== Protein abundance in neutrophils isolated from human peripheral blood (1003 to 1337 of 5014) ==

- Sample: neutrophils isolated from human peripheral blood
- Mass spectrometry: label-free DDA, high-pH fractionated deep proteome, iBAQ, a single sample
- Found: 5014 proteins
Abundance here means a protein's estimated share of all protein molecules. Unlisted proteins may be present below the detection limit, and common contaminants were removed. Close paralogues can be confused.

- TTLL12, Tubulin--tyrosine ligase-like protein 12	63 ppm
- HDDC2, 5'-deoxynucleotidase HDDC2	63 ppm
- RACK1, Small ribosomal subunit protein RACK1	63 ppm
- FAH, Fumarylacetoacetase	63 ppm
- PSMD3, 26S proteasome non-ATPase regulatory subunit 3	63 ppm
- VPS25, Vacuolar protein-sorting-associated protein 25	63 ppm
- GIMAP4, GTPase IMAP family member 4	63 ppm
- NCKAP1L, Nck-associated protein 1-like	63 ppm
- PTPA, Serine/threonine-protein phosphatase 2A activator	63 ppm
- PSMC1, 26S proteasome regulatory subunit 4	62 ppm
- RAB43, Ras-related protein Rab-43	62 ppm
- NRBP1, Nuclear receptor-binding protein	62 ppm
- ATP6AP1, V-type proton ATPase subunit S1	62 ppm
- SPCS3, Signal peptidase complex subunit 3	62 ppm
- NADSYN1, Glutamine-dependent NAD(+) synthetase	62 ppm
- NSFL1C, NSFL1 cofactor p47	62 ppm
- AP2S1, AP-2 complex subunit sigma	62 ppm
- SH3KBP1, SH3 domain-containing kinase-binding protein 1	62 ppm
- UQCRFS1/UQCRFS1P1, Cytochrome b-c1 complex subunit Rieske, mitochondrial	61 ppm
- SNRPB/SNRPN, Small nuclear ribonucleoprotein-associated proteins B and B'	61 ppm
- OSCAR, Osteoclast-associated immunoglobulin-like receptor	61 ppm
- RPL7, Large ribosomal subunit protein uL30	61 ppm
- LTB4R, Leukotriene B4 receptor 1	61 ppm
- ABI1, Abl interactor 1	61 ppm
- ADSL, Adenylosuccinate lyase	61 ppm
- EIF3I, Eukaryotic translation initiation factor 3 subunit I	61 ppm
- PLPBP, Pyridoxal phosphate homeostasis protein	61 ppm
- ERLIN2, Erlin-2	61 ppm
- IL16, Pro-interleukin-16	61 ppm
- ADGRG3, Adhesion G protein-coupled receptor G3	61 ppm
- DPP3, Dipeptidyl peptidase 3	60 ppm
- HIDE1, Protein HIDE1	60 ppm
- CAMK2G, Calcium/calmodulin-dependent protein kinase type II subunit gamma	60 ppm
- MBOAT7, Membrane-bound acylglycerophosphatidylinositol O-acyltransferase MBOAT7	60 ppm
- EIF4A3, Eukaryotic initiation factor 4A-III	60 ppm
- RPS16, Small ribosomal subunit protein uS9	60 ppm
- GRHPR, Glyoxylate reductase/hydroxypyruvate reductase	60 ppm
- PSMD6, 26S proteasome non-ATPase regulatory subunit 6	59 ppm
- CR1, Complement receptor type 1	59 ppm
- STAT3, Signal transducer and activator of transcription 3	59 ppm
- SSBP1, Single-stranded DNA-binding protein, mitochondrial	59 ppm
- PPA1, Inorganic pyrophosphatase	59 ppm
- ATP1A1, Sodium/potassium-transporting ATPase subunit alpha-1	59 ppm
- RAB8A, Ras-related protein Rab-8A	59 ppm
- CHMP4B, Charged multivesicular body protein 4b	59 ppm
- AP1S2, AP-1 complex subunit sigma-2	58 ppm
- PFDN5, Prefoldin subunit 5	58 ppm
- TSNAX, Translin-associated protein X	58 ppm
- ECI1, Enoyl-CoA delta isomerase 1, mitochondrial	58 ppm
- FKBP2, Peptidyl-prolyl cis-trans isomerase FKBP2	58 ppm
- DHX15, ATP-dependent RNA helicase DHX15	58 ppm
- ALDH3A2, Aldehyde dehydrogenase family 3 member A2	58 ppm
- DCTN1, Dynactin subunit 1	58 ppm
- SNU13, NHP2-like protein 1	58 ppm
- LSM6, U6 snRNA-associated Sm-like protein LSm6	58 ppm
- ENSA, Alpha-endosulfine	58 ppm
- XPNPEP1, Xaa-Pro aminopeptidase 1	57 ppm
- ADGRE3, Adhesion G protein-coupled receptor E3	57 ppm
- MCTS1, Malignant T-cell-amplified sequence 1	57 ppm
- SEPHS1, Selenide, water dikinase 1	57 ppm
- PIN4, Peptidyl-prolyl cis-trans isomerase NIMA-interacting 4	57 ppm
- MATR3, Matrin-3	57 ppm
- EIF3J, Eukaryotic translation initiation factor 3 subunit J	57 ppm
- RPS6KA3, Ribosomal protein S6 kinase alpha-3	57 ppm
- GALK1, Galactokinase	57 ppm
- MTAP, S-methyl-5'-thioadenosine phosphorylase	57 ppm
- ATP5MK, ATP synthase F(0) complex subunit k, mitochondrial	56 ppm
- ETFB, Electron transfer flavoprotein subunit beta	56 ppm
- CSNK2B, Casein kinase II subunit beta	56 ppm
- TECR, Very-long-chain enoyl-CoA reductase	56 ppm
- ATOX1, Copper transport protein ATOX1	56 ppm
- AGL, Glycogen debranching enzyme	56 ppm
- PPP1R7, Protein phosphatase 1 regulatory subunit 7	56 ppm
- CSRP1, Cysteine and glycine-rich protein 1	56 ppm
- MCU, Calcium uniporter protein, mitochondrial	56 ppm
- PDLIM7, PDZ and LIM domain protein 7	56 ppm
- BORCS7, BLOC-1-related complex subunit 7	56 ppm
- COMMD9, COMM domain-containing protein 9	56 ppm
- SUCLG1, Succinate--CoA ligase [ADP/GDP-forming] subunit alpha, mitochondrial	56 ppm
- PSMD14, 26S proteasome non-ATPase regulatory subunit 14	56 ppm
- TMEM109, Voltage-gated monoatomic cation channel TMEM109	55 ppm
- ATL3, Atlastin-3	55 ppm
- PSTPIP2, Proline-serine-threonine phosphatase-interacting protein 2	55 ppm
- XRCC1, DNA repair protein XRCC1	55 ppm
- GLTP, Glycolipid transfer protein	55 ppm
- ACTR1B, Beta-centractin	55 ppm
- DOCK8, Dedicator of cytokinesis protein 8	55 ppm
- AK3, GTP:AMP phosphotransferase AK3, mitochondrial	55 ppm
- MTCH2, Mitochondrial carrier homolog 2	55 ppm
- UFC1, Ubiquitin-fold modifier-conjugating enzyme 1	55 ppm
- RAP2C, Ras-related protein Rap-2c	55 ppm
- HPCAL1/HPCA, Hippocalcin-like protein 1	55 ppm
- CTSB, Cathepsin B	55 ppm
- RASGRP2, RAS guanyl-releasing protein 2	55 ppm
- PPIL3, Peptidyl-prolyl cis-trans isomerase-like 3	54 ppm
- NUP50, Nuclear pore complex protein Nup50	54 ppm
- POLR3D, DNA-directed RNA polymerase III subunit RPC4	54 ppm
- UBQLN2, Ubiquilin-2	54 ppm
- POTEE, POTE ankyrin domain family member E	54 ppm
- RO60, RNA-binding protein RO60	54 ppm
- TMX3, Protein disulfide-isomerase TMX3	54 ppm
- PPM1F, Protein phosphatase 1F	54 ppm
- THYN1, Thymocyte nuclear protein 1	54 ppm
- SNX5, Sorting nexin-5	54 ppm
- CREB1/ATF1/CREM, Cyclic AMP-responsive element-binding protein 1	54 ppm
- DNAJA1, DnaJ homolog subfamily A member 1	53 ppm
- PIP4K2A, Phosphatidylinositol 5-phosphate 4-kinase type-2 alpha	53 ppm
- COPS4, COP9 signalosome complex subunit 4	53 ppm
- LIMS1, LIM and senescent cell antigen-like-containing domain protein 1	53 ppm
- LCP2, Lymphocyte cytosolic protein 2	53 ppm
- ACADM, Medium-chain specific acyl-CoA dehydrogenase, mitochondrial	53 ppm
- YBX1, Y-box-binding protein 1	53 ppm
- FES, Tyrosine-protein kinase Fes/Fps	53 ppm
- ACP1, Low molecular weight phosphotyrosine protein phosphatase	53 ppm
- VAV1, Proto-oncogene vav	53 ppm
- EPHX1, Epoxide hydrolase 1	53 ppm
- USP14, Ubiquitin carboxyl-terminal hydrolase 14	53 ppm
- RRAGC, Ras-related GTP-binding protein C	52 ppm
- TRIM21, E3 ubiquitin-protein ligase TRIM21	52 ppm
- VAMP3, Vesicle-associated membrane protein 3	52 ppm
- U2AF1, Splicing factor U2AF 35 kDa subunit	52 ppm
- SLC25A3, Solute carrier family 25 member 3	52 ppm
- KARS1, Lysine--tRNA ligase	52 ppm
- PYGB, Glycogen phosphorylase, brain form	52 ppm
- RPS15A, 40S ribosomal protein S15a	52 ppm
- SH3GLB2, Endophilin-B2	52 ppm
- AIMP2, Aminoacyl tRNA synthase complex-interacting multifunctional protein 2	52 ppm
- RPL34, Large ribosomal subunit protein eL34	52 ppm
- DCUN1D1, DCN1-like protein	51 ppm
- RBM14, RNA-binding protein 14	51 ppm
- DECR1, 2,4-dienoyl-CoA reductase [(3E)-enoyl-CoA-producing], mitochondrial	51 ppm
- ATP6V1D, V-type proton ATPase subunit D	51 ppm
- DNAJC8, DnaJ homolog subfamily C member 8	51 ppm
- RGS14, Regulator of G-protein signaling 14	51 ppm
- RBMX, RNA-binding motif protein, X chromosome	51 ppm
- AP2A1, AP-2 complex subunit alpha-1	51 ppm
- CACYBP, Calcyclin-binding protein	51 ppm
- PLEC, Plectin	51 ppm
- GLUD1/GLUD2, Glutamate dehydrogenase 1, mitochondrial	51 ppm
- STK24, Serine/threonine-protein kinase 24	51 ppm
- ACAP2, Arf-GAP with coiled-coil, ANK repeat and PH domain-containing protein 2	51 ppm
- PCNP, PEST proteolytic signal-containing nuclear protein	51 ppm
- SARNP, SAP domain-containing ribonucleoprotein	51 ppm
- PCNA, Proliferating cell nuclear antigen	51 ppm
- ATP6V1H, V-type proton ATPase subunit H	50 ppm
- HNRNPA0, Heterogeneous nuclear ribonucleoprotein A0	50 ppm
- APAF1, Apoptotic protease-activating factor 1	50 ppm
- GLO1, Lactoylglutathione lyase	50 ppm
- AAMDC, Mth938 domain-containing protein	50 ppm
- HARS1, Histidine--tRNA ligase, cytoplasmic	50 ppm
- PIN1, Peptidyl-prolyl cis-trans isomerase NIMA-interacting 1	50 ppm
- CLINT1, Clathrin interactor 1	50 ppm
- CNPY3, Protein canopy homolog 3	50 ppm
- PPCS, Phosphopantothenate--cysteine ligase	50 ppm
- HSBP1, Heat shock factor-binding protein 1	50 ppm
- HSDL2, Hydroxysteroid dehydrogenase-like protein 2	50 ppm
- UBE2M, NEDD8-conjugating enzyme Ubc12	50 ppm
- ANKRD13A, Ankyrin repeat domain-containing protein 13A	50 ppm
- CXCR2, C-X-C chemokine receptor type 2	50 ppm
- ACAP1, Arf-GAP with coiled-coil, ANK repeat and PH domain-containing protein 1	49 ppm
- NCSTN, Nicastrin	49 ppm
- CDC37, Hsp90 co-chaperone Cdc37	49 ppm
- HK2, Hexokinase-2	49 ppm
- IGHA1/IGHA2, Immunoglobulin heavy constant alpha 1	49 ppm
- DPM3, Dolichol-phosphate mannosyltransferase subunit 3	49 ppm
- EPB41, Protein 4.1	49 ppm
- DUSP23, Dual specificity protein phosphatase 23	49 ppm
- MMP25, Matrix metalloproteinase-25	49 ppm
- PAK1, Serine/threonine-protein kinase PAK 1	49 ppm
- TNPO1, Transportin-1	49 ppm
- EIF2S3/EIF2S3B, Eukaryotic translation initiation factor 2 subunit 3	49 ppm
- RASAL3, RAS protein activator like-3	49 ppm
- SDF2L1, Stromal cell-derived factor 2-like protein 1	49 ppm
- CCDC88B, Coiled-coil domain-containing protein 88B	49 ppm
- SH3BP1, SH3 domain-binding protein 1	49 ppm
- RPA2, Replication protein A 32 kDa subunit	49 ppm
- SH3GLB1, Endophilin-B1	49 ppm
- SPCS2, Signal peptidase complex subunit 2	49 ppm
- FARSB, Phenylalanine--tRNA ligase beta subunit	48 ppm
- COPG1, Coatomer subunit gamma-1	48 ppm
- NUMA1, Nuclear mitotic apparatus protein 1	48 ppm
- TMED4, Transmembrane emp24 domain-containing protein 4	48 ppm
- APPL1, DCC-interacting protein 13-alpha	48 ppm
- TMED2, Transmembrane emp24 domain-containing protein 2	48 ppm
- OLA1, Obg-like ATPase 1	48 ppm
- CNPY2, Protein canopy homolog 2	48 ppm
- RPL29, Large ribosomal subunit protein eL29	48 ppm
- PFDN1, Prefoldin subunit 1	48 ppm
- NUCB1, Nucleobindin-1	48 ppm
- SNX1, Sorting nexin-1	48 ppm
- GATC, Glutamyl-tRNA(Gln) amidotransferase subunit C, mitochondrial	48 ppm
- MEMO1, Protein MEMO1	48 ppm
- HMGN5, High mobility group nucleosome-binding domain-containing protein 5	47 ppm
- RPL27A, Large ribosomal subunit protein uL15	47 ppm
- NIT1, Deaminated glutathione amidase	47 ppm
- DRAP1, Dr1-associated corepressor	47 ppm
- PRPF19, Pre-mRNA-processing factor 19	47 ppm
- FNBP1, Formin-binding protein 1	47 ppm
- WAS, Actin nucleation-promoting factor WAS	47 ppm
- UBLCP1, Ubiquitin-like domain-containing CTD phosphatase 1	47 ppm
- SLC35A5, UDP-sugar transporter protein SLC35A5	47 ppm
- MYO18A, Unconventional myosin-XVIIIa	47 ppm
- SLC16A3, Monocarboxylate transporter 4	47 ppm
- PRKAR2A, cAMP-dependent protein kinase type II-alpha regulatory subunit	47 ppm
- SURF4, Surfeit locus protein 4	46 ppm
- SAMHD1, Deoxynucleoside triphosphate triphosphohydrolase SAMHD1	46 ppm
- THEMIS2, Protein THEMIS2	46 ppm
- AP2M1, AP-2 complex subunit mu	46 ppm
- PECAM1, Platelet endothelial cell adhesion molecule	46 ppm
- RBBP7, Histone-binding protein RBBP7	46 ppm
- WIPF1, WAS/WASL-interacting protein family member 1	46 ppm
- RBM39, RNA-binding protein 39	46 ppm
- UBE2D2/UBE2D3, Ubiquitin-conjugating enzyme E2 D2	46 ppm
- ATP5PB, ATP synthase peripheral stalk subunit b, mitochondrial	46 ppm
- LAMTOR1, Ragulator complex protein LAMTOR1	46 ppm
- STBD1, Starch-binding domain-containing protein 1	46 ppm
- MAPK3, Mitogen-activated protein kinase 3	46 ppm
- TNFAIP2, Tumor necrosis factor alpha-induced protein 2	46 ppm
- RPS5, Small ribosomal subunit protein uS7	45 ppm
- ACTL6A, Actin-like protein 6A	45 ppm
- ANXA2/ANXA2P2, Annexin A2	45 ppm
- EBP, 3-beta-hydroxysteroid-Delta(8),Delta(7)-isomerase	45 ppm
- TNPO3, Transportin-3	45 ppm
- ETF1, Eukaryotic peptide chain release factor subunit 1	45 ppm
- SF3B1, Splicing factor 3B subunit 1	45 ppm
- DDX3X, ATP-dependent RNA helicase DDX3X	45 ppm
- DCTN6, Dynactin subunit 6	45 ppm
- EEF1B2, Elongation factor 1-beta	45 ppm
- PIK3R1, Phosphatidylinositol 3-kinase regulatory subunit alpha	45 ppm
- ITM2B, Integral membrane protein 2B	45 ppm
- GFUS, GDP-L-fucose synthase	45 ppm
- MIEN1, Migration and invasion enhancer 1	45 ppm
- RPL19, Large ribosomal subunit protein eL19	45 ppm
- PFDN6, Prefoldin subunit 6	44 ppm
- EIF3L, Eukaryotic translation initiation factor 3 subunit L	44 ppm
- GATD1, Glutamine amidotransferase-like class 1 domain-containing protein 1	44 ppm
- STK26, Serine/threonine-protein kinase 26	44 ppm
- DDAH2, Putative hydrolase DDAH2	44 ppm
- RFLNB, Refilin-B	44 ppm
- HM13, Signal peptide peptidase	44 ppm
- PPP1R12A, Protein phosphatase 1 regulatory subunit 12A	44 ppm
- C3, Complement C3	44 ppm
- PRPSAP2, Phosphoribosyl pyrophosphate synthase-associated protein 2	44 ppm
- ASAP1, Arf-GAP with SH3 domain, ANK repeat and PH domain-containing protein 1	44 ppm
- PRKDC, DNA-dependent protein kinase catalytic subunit	44 ppm
- COX7A2, Cytochrome c oxidase subunit 7A2, mitochondrial	44 ppm
- SERPINC1, Antithrombin-III	44 ppm
- EIF2S2, Eukaryotic translation initiation factor 2 subunit 2	44 ppm
- SF3A1, Splicing factor 3A subunit 1	44 ppm
- ELAVL1, ELAV-like protein 1	44 ppm
- PAFAH1B3, Platelet-activating factor acetylhydrolase IB subunit alpha1	44 ppm
- PSMD5, 26S proteasome non-ATPase regulatory subunit 5	44 ppm
- NAP1L4, Nucleosome assembly protein 1-like 4	44 ppm
- ATIC, Bifunctional purine biosynthesis protein ATIC	43 ppm
- ALYREF, THO complex subunit 4	43 ppm
- UBA6, Ubiquitin-like modifier-activating enzyme 6	43 ppm
- TRAPPC3, Trafficking protein particle complex subunit 3	43 ppm
- MICAL1, [F-actin]-monooxygenase MICAL1	43 ppm
- LSM4, U6 snRNA-associated Sm-like protein LSm4	43 ppm
- IVD, Isovaleryl-CoA dehydrogenase, mitochondrial	43 ppm
- WDFY1, WD repeat and FYVE domain-containing protein 1	43 ppm
- NDUFA4, Cytochrome c oxidase subunit NDUFA4	43 ppm
- ATP6V0A1, V-type proton ATPase 116 kDa subunit a 1	43 ppm
- GMFB, Glia maturation factor beta	43 ppm
- MBNL1, Muscleblind-like protein 1	43 ppm
- ARHGAP30, Rho GTPase-activating protein 30	43 ppm
- CCDC158, Coiled-coil domain-containing protein 158	43 ppm
- RAB4B, Ras-related protein Rab-4B	43 ppm
- LRCH4, Leucine-rich repeat and calponin homology domain-containing protein 4	43 ppm
- DDX6, Probable ATP-dependent RNA helicase DDX6	43 ppm
- PML, Protein PML	43 ppm
- DCXR, L-xylulose reductase	43 ppm
- MLKL, Mixed lineage kinase domain-like protein	42 ppm
- NPLOC4, Nuclear protein localization protein 4 homolog	42 ppm
- RRAGA/RRAGB, Ras-related GTP-binding protein A	42 ppm
- IMPA2, Inositol monophosphatase 2	42 ppm
- COPZ1, Coatomer subunit zeta-1	42 ppm
- ALDH16A1, Aldehyde dehydrogenase family 16 member A1	42 ppm
- VPS26B, Vacuolar protein sorting-associated protein 26B	42 ppm
- COPS2, COP9 signalosome complex subunit 2	42 ppm
- NIPSNAP3A, Protein NipSnap homolog 3A	42 ppm
- HSPB1, Heat shock protein beta-1	42 ppm
- IPO5, Importin-5	42 ppm
- IFI16, Gamma-interferon-inducible protein 16	42 ppm
- MPST, 3-mercaptopyruvate sulfurtransferase	42 ppm
- FCGR2A/FCGR2C, Low affinity immunoglobulin gamma Fc region receptor II-a	42 ppm
- ATP8A1, Phospholipid-transporting ATPase IA	42 ppm
- SCRN1, Secernin-1	42 ppm
- EIF3F, Eukaryotic translation initiation factor 3 subunit F	42 ppm
- BRI3BP, BRI3-binding protein	42 ppm
- SRPRB, Signal recognition particle receptor subunit beta	42 ppm
- PSMD10, 26S proteasome non-ATPase regulatory subunit 10	42 ppm
- PITPNA, Phosphatidylinositol transfer protein alpha isoform	42 ppm
- NDUFA13, NADH dehydrogenase [ubiquinone] 1 alpha subcomplex subunit 13	42 ppm
- LAP3, Cytosol aminopeptidase	41 ppm
- SMCHD1, Structural maintenance of chromosomes flexible hinge domain-containing protein 1	41 ppm
- CRKL, Crk-like protein	41 ppm
- KLC1, Kinesin light chain 1	41 ppm
- CTDSP1, Carboxy-terminal domain RNA polymerase II polypeptide A small phosphatase 1	41 ppm
- SF3B2, Splicing factor 3B subunit 2	41 ppm
- ITPRIP, Inositol 1,4,5-trisphosphate receptor-interacting protein	41 ppm
- SEC31A, Protein transport protein Sec31A	41 ppm
- EIF3B, Eukaryotic translation initiation factor 3 subunit B	41 ppm
- PTMS, Parathymosin	41 ppm
- ACP3, Prostatic acid phosphatase	41 ppm
- GOLT1B, Vesicle transport protein GOT1B	41 ppm
- ARL8B, ADP-ribosylation factor-like protein 8B	41 ppm
- SLK, STE20-like serine/threonine-protein kinase	41 ppm
- STRAP, Serine-threonine kinase receptor-associated protein	40 ppm
- LYPLA2, Acyl-protein thioesterase 2	40 ppm
- STRN, Striatin	40 ppm
- PCBP2, Poly(rC)-binding protein 2	40 ppm
- PGP, Glycerol-3-phosphate phosphatase	40 ppm
- RTN1, Reticulon-1	40 ppm
- PREP, Prolyl endopeptidase	40 ppm
- RPS11, Small ribosomal subunit protein uS17	40 ppm
- EIF4E, Eukaryotic translation initiation factor 4E	39 ppm
- ITPA, Inosine triphosphate pyrophosphatase	39 ppm
- ALDH4A1, Delta-1-pyrroline-5-carboxylate dehydrogenase, mitochondrial	39 ppm
- A2M, Alpha-2-macroglobulin	39 ppm
- PPP2R2A, Serine/threonine-protein phosphatase 2A 55 kDa regulatory subunit B alpha isoform	39 ppm
- AIMP1, Aminoacyl tRNA synthase complex-interacting multifunctional protein 1	39 ppm
- SELPLG, P-selectin glycoprotein ligand 1	39 ppm
- TBXAS1, Thromboxane-A synthase	39 ppm
- HMOX2, Heme oxygenase 2	39 ppm
- LZIC, Protein LZIC	39 ppm
- HIP1, Huntingtin-interacting protein 1	39 ppm
- RAE1, mRNA export factor RAE1	39 ppm
- GOT2, Aspartate aminotransferase, mitochondrial	39 ppm
- ADPGK, ADP-dependent glucokinase	39 ppm
- TARS1, Threonine--tRNA ligase 1, cytoplasmic	39 ppm
- RPL27, Large ribosomal subunit protein eL27	39 ppm
- CD300A, CMRF35-like molecule 8	39 ppm
- HAGH, Hydroxyacylglutathione hydrolase, mitochondrial	39 ppm
- CRISPLD2, Cysteine-rich secretory protein LCCL domain-containing 2	39 ppm